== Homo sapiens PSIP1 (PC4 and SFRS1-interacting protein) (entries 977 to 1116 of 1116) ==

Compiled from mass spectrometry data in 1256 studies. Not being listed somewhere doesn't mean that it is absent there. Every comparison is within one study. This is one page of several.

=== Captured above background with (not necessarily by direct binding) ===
* streptavidin pull-downs of biotinylated proteins from human HEK293T cells; C-terminal BirA-PAX3-FOXO1 proximity labelling vs BirA alone: 3× (n=4)
* anti-FLAG pull-downs from human HEK293T cells transiently transfected with 3xFLAG constructs; 3xFLAG-DIDO1 pull-down vs empty vector: 14× (n=3)
* anti-FLAG pull-downs from human HEK293T cells transiently transfected with 3xFLAG constructs; 3xFLAG-DIDO2 pull-down vs empty vector: 6.1× (n=3)
* anti-FLAG pull-downs from human HEK293T cells transiently transfected with 3xFLAG constructs; 3xFLAG-DIDO3 pull-down vs empty vector: 7.4× (n=3)
* anti-FLAG pull-downs from human HEK293T cells transiently transfected with 3xFLAG constructs; 3xFLAG-DIDO3 ΔSPOC pull-down vs empty vector: 9.3× (n=3)
* streptavidin-bead pull-downs from human HEK293T cell lysate; chromatosome (unmodified H1.2) pull-down vs empty beads: 12× (n=3)
* anti-His magnetic bead pull-downs from lysates of human Huh7 cells; His-VHHp62 pull-down vs beads without VHHp62: 5.6× (n=3)
* anti-GATA4 pull-downs from nuclear extracts of human iPSC-derived cardiac progenitors; anti-GATA4 pull-down from wild-type vs GATA4-knockout cells: 10× (n=3)
* streptavidin pull-downs after antibody-targeted ProtA-Turbo biotinylation in human MCF7 cells; H3K9me3-targeted ProtA-Turbo vs IgG-targeted control: 2.3× (n=3)
* streptavidin pull-downs of biotinylated proteins from human MRC-5/hTERT lung fibroblasts expressing TurboID fusions; IRF9-TurboID vs TurboID-GFP, both with IFN-α2 for 120 min: quantified only in IRF9 120 min (n=3)
* anti-EVI1 immunoprecipitates from nuclear lysates of human MUTZ3 cells vs IgG control immunoprecipitates from nuclear lysates of human MUTZ3 cells; EVI1 IP vs IgG IP, in 4x PLASS control cells: quantified only in EVI1 IP PLASS (n=3)
* anti-EVI1 immunoprecipitates from nuclear lysates of human MUTZ3 cells vs IgG control immunoprecipitates from nuclear lysates of human MUTZ3 cells; EVI1 IP vs IgG IP, in 4x PLDLS cells: quantified only in EVI1 IP PLDLS (n=3)
* nuclear extract pull-downs from human MV4-11 cells expressing doxycycline-induced Menin-GFP; Menin-GFP pull-down vs control agarose beads, untreated cells: 11× (n=3)
* nuclear extract pull-downs from human MV4-11 cells expressing doxycycline-induced Menin-GFP; Menin-GFP pull-down vs control agarose beads, VTP-50469 treated cells: 13× (n=3)
* co-immunoprecipitations from nuclear fractions of human NCI-H660 cells; anti-BAF155 pull-down vs rabbit IgG control: 7.2× (n=3)
* pull-downs from nuclear and chromatin lysates of human THP-1 cells; CDK11 pull-down vs rabbit IgG, OTS964-treated cells: quantified only in CDK11 OTS964 (n=3)
* EdU-labelled nascent chromatin captured by iPOC from human U2OS cells; EdU-labelled nascent chromatin capture vs no-EdU control: 5.9× (n=6)
* streptavidin pull-downs from human U2OS Flp-In T-REx cells expressing TurboID fusions, induced with tetracycline for 24 h; TurboID-TAp53β pull-down vs TurboID alone: 7.9× (n=3)
* streptavidin pull-downs from human U2OS Flp-In T-REx cells expressing TurboID fusions, induced with tetracycline for 24 h; TurboID-Δ133p53α pull-down vs TurboID alone: 2.7× (n=3)
* streptavidin pull-downs from human U2OS Flp-In T-REx cells expressing TurboID fusions, induced with tetracycline for 24 h; TurboID-Δ40p53α pull-down vs TurboID alone: 12× (n=3)
* streptavidin pull-downs after antibody-targeted ProtA-Turbo biotinylation in human U937 cells; H3K9me3-targeted ProtA-Turbo vs IgG-targeted control: 2.1× (n=3)
* pull-downs from lysates of BRCA1-corrected human UWB1.289 ovarian cancer cells; MXP probe pull-down vs DMSO beads: quantified only in Corrected MXP (n=2)
* pull-downs from lysates of BRCA1-corrected human UWB1.289 ovarian cancer cells; MXP probe pull-down vs negative-control probe MXP-NC: quantified only in Corrected MXP (n=2)

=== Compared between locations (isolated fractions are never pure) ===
* Homo sapiens; embryonal carcinoma cells vs foreskin fibroblasts: 3.7× higher (n=3)
* Homo sapiens; primary adipocytes vs stromal vascular fraction: 4.1× lower (n=7)
* Homo sapiens; blood outgrowth endothelial cells vs umbilical vein endothelial cells, both untreated: 1.9× lower (n=3)
* Homo sapiens culture medium; CAF secretome vs colorectal cancer cell secretome: 1.9× lower (n=9)
* Homo sapiens CD4+ T cells; nucleus vs cytosol, resting cells: 7.8× higher (n=3)
* Homo sapiens cultured cells; nucleus vs cytoplasm in mock-infected cells: 31× higher (n=4)
* Homo sapiens; embryonic stem cells vs foreskin fibroblasts: 4.9× higher (n=3)
* Homo sapiens; fibroblasts vs embryonic stem cells: 3× lower (n=3)
* Homo sapiens; fibroblasts vs iPSCs: 3.8× lower (n=3)
* Homo sapiens; foreskin fibroblasts vs H9 embryonic stem cells: 3× lower (n=3)
* Homo sapiens; foreskin fibroblasts vs HS980 embryonic stem cells: 3.2× lower (n=3)
* Homo sapiens foreskin fibroblasts; nuclear vs cytoplasmic fraction, mock-infected: 2.2× higher (n=3)
* Homo sapiens; immortalized HCMEC/D3 cells vs primary HBMVEC: 3.6× higher (n=3)
* Homo sapiens HEK293F cells; nuclear fraction vs cytoplasmic fraction: 4.8× higher (n=4)
* Homo sapiens; HepG2 cells vs PH5CH hepatocytes: 2.4× lower (n=3)
* Homo sapiens; HT-29 cells vs iPSCs: 2.9× lower (n=3)
* Homo sapiens; Huh-7 Lunet hepatoma cells vs HEK293 cells: 1.6× lower (n=4)
* Homo sapiens; HUVECs vs iPSCs: 25× lower (n=3)
* Homo sapiens; hiPS cells vs HEK293 cells, both carrying inducible KRAB-dCas9: 3.4× higher (n=3)
* Homo sapiens iPSC-derived cortical neurons; neurites vs somata, wild-type ZNF804A: 2.5× lower (n=5)
* sorted cells of the IDH1-mutant astrocytoma-derived line LGG275 after growth factor withdrawal; CD44-negative GLAST-negative oligodendrocyte-like cells vs CD44-positive GLAST-positive astrocyte-like cells: 1.7× higher (n=3)
* Homo sapiens; MCF-7 vs HEK293 cells: 2.8× lower (n=3)
* Homo sapiens; monocytes vs CD8+ T cells: 4.6× lower (n=4)
* human neural stem cells; nucleus vs whole cell input: 21× higher (n=4)
* human neural stem cells; nucleus vs cytosol: 43× higher (n=4)
* Homo sapiens; hSYN1::dTomato+ neurons vs SOX2::EGFP+ progenitors at day 60: 1.5× lower (n=3)
* Homo sapiens; hSYN1::dTomato+ neurons vs SOX2::EGFP+ progenitors at day 90: 1.4× lower (n=3)
* Homo sapiens; PC3 vs 22RV1 cells, both vehicle controls in full medium: 2.3× lower (n=2)
* Homo sapiens; RKO cells vs iPSCs: 1.9× lower (n=3)
* Homo sapiens; SCC-25 cells vs HSC-6 cells: 7.9× lower (n=3)
* human SW480 colorectal cancer cells; small membrane-bound remnants vs cell lysate: 2.6× lower (n=3)
* human SW620 colorectal cancer cells; small membrane-bound remnants vs cell lysate: quantified only in SW620 lysate (n=3)
* Homo sapiens; whole adipose tissue vs stromal vascular fraction: 2.3× lower (n=7)

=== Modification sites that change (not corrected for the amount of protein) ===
* K189 acetylation (O75475): human HAP1 cells; MS-275 (3 µM, 24 h) vs untreated: 1.5× higher (n=3)
* K201 acetylation (O75475): human JJN3 multiple myeloma cells; KANSL2 knockout vs wild type: 1.5× lower (n=4)
* K216 acetylation (O75475): human HAP1 cells; HDAC3 knockout with catalytically inactive HDAC3 vs wild type: 1.4× higher (n=3)
* K524 acetylation (O75475): human HAP1 cells; HDAC3 knockout with catalytically inactive HDAC3 vs wild type: 1.5× higher (n=3)
* S102 phosphorylation (O75475): human BL-2 Burkitt lymphoma cells; 30 min anti-IgM stimulation vs unstimulated, both with DMSO solvent: 1.3× higher (n=2)
* S102 phosphorylation (O75475): human SW-480 colorectal adenocarcinoma cells; LB-100 (4 µM, 12 h) vs untreated: 1.8× higher (n=4)
* S105 phosphorylation (O75475): human ACHN kidney cancer cells with RICTOR shRNA vs human ACHN kidney cancer cells with scrambled shRNA; RICTOR shRNA vs scrambled shRNA, both not irradiated: 1.9× lower (n=4)
* S106 phosphorylation (O75475): human HMEC-1 microvascular endothelial cells; calcium ionophore-derived EVs (30 min) vs PBS: 1.7× lower (n=3)
* S106 phosphorylation (O75475): human Jurkat T cells; activation for 18 h vs unstimulated: 5.2× lower (n=3)
* S106 phosphorylation (O75475): human OVCAR5 ovarian cancer cells; cisplatin for 24 h vs untreated, V5 control cells: 2.5× higher (n=4)
* S106 phosphorylation (O75475): human OVCAR5 ovarian cancer cells; cisplatin for 24 h vs untreated, V5-CT45 cells: 3.3× higher (n=4)
* S106 phosphorylation (O75475): human pluripotent stem cells differentiating into cerebral organoids; 8 days vs 0 min of differentiation: 1.6× lower (n=4)
* S116 phosphorylation (O75475): human RPE-1 retinal pigment epithelial cells; kinase-dead DYRK1A(K188R)-SFB vs wild-type DYRK1A-SFB overexpression: 6.4× higher (n=4)
* S118 phosphorylation (O75475): human pluripotent stem cells differentiating into cerebral organoids; 4 days vs 0 min of differentiation: 2× lower (n=4)
* S118 phosphorylation (O75475): human pluripotent stem cells differentiating into cerebral organoids; 8 days vs 0 min of differentiation: 1.7× lower (n=4)
* S129 phosphorylation (O75475): human MIA PaCa-2 pancreatic cancer cells; MRTX1257 (24 h) vs DMSO: 1.3× higher (n=4)
* S129 phosphorylation (O75475): human OVCAR5 ovarian cancer cells; cisplatin for 24 h vs untreated, V5-CT45 cells: 4.8× higher (n=4)
* S129 phosphorylation (O75475): differentiated human SGBS adipocytes at day 12; 2 µM rosiglitazone vs solvent control: quantified only in solvent (n=4)
* S129 phosphorylation (O75475): differentiated human SGBS adipocytes at day 12 vs human SGBS preadipocytes; differentiated adipocytes (solvent) vs preadipocytes: 2.1× lower (n=4)
* S129 phosphorylation (O75475): human SW-480 colorectal adenocarcinoma cells; LB-100 (4 µM, 12 h) vs untreated: 1.9× lower (n=4)
* S171 phosphorylation (O75475): human pluripotent stem cells differentiating into cerebral organoids; 4 days vs 0 min of differentiation: 1.7× lower (n=4)
* S171 phosphorylation (O75475): human pluripotent stem cells differentiating into cerebral organoids; 8 days vs 0 min of differentiation: 2× lower (n=4)
* S177 phosphorylation (O75475): human BT-474 cells; 10% serum (10 min) vs untreated: 3.1× lower (n=4)
* S177 phosphorylation (O75475): human cardiac myocytes (HCM) in culture; 10% serum (10 min) vs untreated: 5.5× lower (n=4)
* S177 phosphorylation (O75475): human HaCaT cells; 10% serum (10 min) vs untreated: 3× lower (n=4)
* S177 phosphorylation (O75475): human HMEC-1 microvascular endothelial cells; calcium ionophore-derived EVs (30 min) vs PBS: 2.5× lower (n=3)
* S177 phosphorylation (O75475): human RPE-1 retinal pigment epithelial cells; DYRK1A(WT)-SFB overexpression vs parental: 1.8× lower (n=4)
* S177 phosphorylation (O75475): human RPE-1 retinal pigment epithelial cells; kinase-dead DYRK1A(K188R)-SFB vs wild-type DYRK1A-SFB overexpression: 1.5× higher (n=4)
* S177 phosphorylation (O75475): human pluripotent stem cells differentiating into cerebral organoids; 4 days vs 0 min of differentiation: 1.5× lower (n=4)
* S177 phosphorylation (O75475): human pluripotent stem cells differentiating into cerebral organoids; 8 days vs 0 min of differentiation: 1.7× lower (n=4)
* S177 phosphorylation (O75475): human SW-480 colorectal adenocarcinoma cells; LB-100 (4 µM, 12 h) vs untreated: 2× lower (n=4)
* S206 phosphorylation (O75475): human BL-2 Burkitt lymphoma cells; 30 min anti-IgM stimulation vs unstimulated, both with DMSO solvent: 1.5× higher (n=2)
* S206 phosphorylation (O75475): human NCI-H358 lung cancer cells; MRTX1257 (72 h) vs DMSO: 1.5× lower (n=4)
* S206 phosphorylation (O75475): human RPE-1 retinal pigment epithelial cells; kinase-dead DYRK1A(K188R)-SFB vs wild-type DYRK1A-SFB overexpression: 1.3× higher (n=4)
* S206 phosphorylation (O75475): human SH-SY5Y neuroblastoma cells, serum-starved for 4 h; 1Ins analog (10 nM, 15 min) vs unstimulated: quantified only in 1Ins analog (n=6)
* S206 phosphorylation (O75475): human pluripotent stem cells differentiating into cerebral organoids; 4 days vs 0 min of differentiation: 1.6× lower (n=4)
* S206 phosphorylation (O75475): human pluripotent stem cells differentiating into cerebral organoids; 8 days vs 0 min of differentiation: 1.4× lower (n=4)
* S271 phosphorylation (O75475): human SW-480 colorectal adenocarcinoma cells; LB-100 (4 µM, 12 h) vs untreated: 3.9× higher (n=4)
* S273 phosphorylation (O75475): human MM.1S multiple myeloma cells; z-VAD-FMK added to carfilzomib vs carfilzomib alone: 5.9× lower (n=3)
* S273 phosphorylation (O75475): human retinal pigment epithelial cells; okadaic acid vs untreated: 1.5× lower (n=3)
* S273 phosphorylation (O75475): human SW-480 colorectal adenocarcinoma cells; LB-100 (4 µM, 12 h) vs untreated: 1.7× lower (n=4)
* S273 and/or S275 phosphorylation (O75475): human RPE-1 retinal pigment epithelial cells; DYRK1A(WT)-SFB overexpression vs parental: 1.3× lower (n=4)
* S275 phosphorylation (O75475): human MIA PaCa-2 pancreatic cancer cells; MRTX1257 (24 h) vs DMSO: 2.7× higher (n=4)
* S275 phosphorylation (O75475): human MM.1S multiple myeloma cells; z-VAD-FMK added to carfilzomib vs carfilzomib alone: 3.4× lower (n=3)
* S275 phosphorylation (O75475): human retinal pigment epithelial cells; okadaic acid vs untreated: 1.5× lower (n=3)
* S275 phosphorylation (O75475): human SKOV3 ovarian cancer cells; PIK3R2 siRNA vs nonspecific siRNA: 1.6× higher (n=3)
* S275 phosphorylation (O75475): human SW-480 colorectal adenocarcinoma cells; LB-100 (4 µM, 12 h) vs untreated: 1.7× lower (n=4)
* S275 phosphorylation (O75475): human SW837 colorectal cancer cells; MRTX1257 (24 h) vs DMSO: 2.4× higher (n=4)
* S275 phosphorylation (O75475): human SW837 colorectal cancer cells; MRTX1257 (72 h) vs DMSO: 4.3× higher (n=4)
* S347 phosphorylation (O75475): human RC-K8 lymphoma cell clones; ZNF217 knockout vs wild type: 2.2× lower (n=4)
* S443 phosphorylation (O75475): human PANC-1 pancreatic carcinoma cells; vvDD-IL2 vaccinia virus infection vs mock: 1.7× lower (n=4)
* S496 phosphorylation (O75475): human PANC-1 pancreatic carcinoma cells; vvDD-IL2 vaccinia virus infection vs mock: 1.6× higher (n=4)
* S514 phosphorylation (O75475): human PANC-1 pancreatic carcinoma cells; vvDD-IL2 vaccinia virus infection vs mock: 2.4× higher (n=4)
* S522 phosphorylation (O75475): human pancreatic ductal adenocarcinoma cells; copanlisib plus subasumstat (24 h) vs vehicle control (24 h): 1.7× lower (n=3)
* S522 phosphorylation (O75475): human pluripotent stem cells differentiating into cerebral organoids; 8 days vs 0 min of differentiation: 1.7× lower (n=4)
* S526 phosphorylation (O75475): human pancreatic ductal adenocarcinoma cells; copanlisib plus subasumstat (24 h) vs vehicle control (24 h): 1.6× lower (n=3)
* S526 phosphorylation (O75475): human pluripotent stem cells differentiating into cerebral organoids; 4 days vs 0 min of differentiation: 1.7× lower (n=4)
* S526 phosphorylation (O75475): human pluripotent stem cells differentiating into cerebral organoids; 8 days vs 0 min of differentiation: 2× lower (n=4)
* S94 phosphorylation (O75475): human MIA PaCa-2 pancreatic cancer cells; MRTX1257 (24 h) vs DMSO: 2.1× higher (n=4)
* T122 phosphorylation (O75475): human MIA PaCa-2 pancreatic cancer cells; MRTX1257 (24 h) vs DMSO: 1.5× higher (n=4)
* T122 phosphorylation (O75475): human OVCAR5 ovarian cancer cells; cisplatin for 24 h vs untreated, V5 control cells: 4.3× higher (n=4)
* T122 phosphorylation (O75475): human RPE1 epithelial cells; DYRK1B-SFB overexpression (doxycycline, 36 h) vs DYRK1B control line: 1.6× lower (n=2)
* T122 phosphorylation (O75475): differentiated human SGBS adipocytes at day 12; 2 µM rosiglitazone vs solvent control: 9.5× lower (n=4)
* T122 phosphorylation (O75475): human pluripotent stem cells differentiating into cerebral organoids; 8 days vs 0 min of differentiation: 1.5× lower (n=4)
* T134 phosphorylation (O75475): human pluripotent stem cells differentiating into cerebral organoids; 4 days vs 0 min of differentiation: 1.6× higher (n=4)
* T141 phosphorylation (O75475): human 5637 bladder cancer cells; hypoxia and glucose deprivation vs normoxia and glucose-replete: 3.8× lower (n=3)
* T141 phosphorylation (O75475): human A549 cells; HBSS starvation (1 h) vs fed DMEM: 2.1× lower (n=6)
* T141 phosphorylation (O75475): human BL-2 Burkitt lymphoma cells; 30 min anti-IgM stimulation vs unstimulated, both with DMSO solvent: 1.7× lower (n=2)
* T141 phosphorylation (O75475): human MIA PaCa-2 pancreatic cancer cells; MRTX1257 (24 h) vs DMSO: 1.6× lower (n=4)
* T141 phosphorylation (O75475): human PANC-1 pancreatic carcinoma cells; vvDD-IL2 vaccinia virus infection vs mock: 1.6× lower (n=4)
* T141 phosphorylation (O75475): human pancreatic ductal adenocarcinoma cells; copanlisib (24 h) vs vehicle control (24 h): 2.5× lower (n=3)
* T141 phosphorylation (O75475): human retinal pigment epithelial cells; USP7 inhibitor (2 h) vs untreated: 1.6× lower (n=3)
* T141 phosphorylation (O75475): human retinal pigment epithelial cells; okadaic acid vs untreated: 2× lower (n=3)
* T141 phosphorylation (O75475): human RPE1 epithelial cells; DYRK1B-SFB overexpression (doxycycline, 36 h) vs DYRK1B control line: 2.8× lower (n=2)
* T141 phosphorylation (O75475): human RPE-1 retinal pigment epithelial cells; DYRK1A(WT)-SFB overexpression vs parental: 2× lower (n=4)
* T141 phosphorylation (O75475): human RPE-1 retinal pigment epithelial cells; kinase-dead DYRK1A(K188R)-SFB vs wild-type DYRK1A-SFB overexpression: 2.1× higher (n=4)
* T141 phosphorylation (O75475): human pluripotent stem cells differentiating into cerebral organoids; 4 days vs 0 min of differentiation: 1.7× lower (n=4)
* T141 phosphorylation (O75475): human pluripotent stem cells differentiating into cerebral organoids; 8 days vs 0 min of differentiation: 2.2× lower (n=4)
* T141 phosphorylation (O75475): human SW-480 colorectal adenocarcinoma cells; LB-100 (4 µM, 12 h) vs untreated: 2.6× higher (n=4)
* T141 phosphorylation (O75475): human SW837 colorectal cancer cells; MRTX1257 (24 h) vs DMSO: 1.5× lower (n=4)
* T141 phosphorylation (O75475): human SW837 colorectal cancer cells; MRTX1257 (72 h) vs DMSO: 2× lower (n=4)
* T272 phosphorylation (O75475): human SW-480 colorectal adenocarcinoma cells; LB-100 (4 µM, 12 h) vs untreated: 5.3× lower (n=4)
* T527 phosphorylation (O75475): human RPE-1 retinal pigment epithelial cells; DYRK1A(WT)-SFB overexpression vs parental: 2.3× lower (n=4)
* T527 phosphorylation (O75475): human RPE-1 retinal pigment epithelial cells; kinase-dead DYRK1A(K188R)-SFB vs wild-type DYRK1A-SFB overexpression: 2.4× higher (n=4)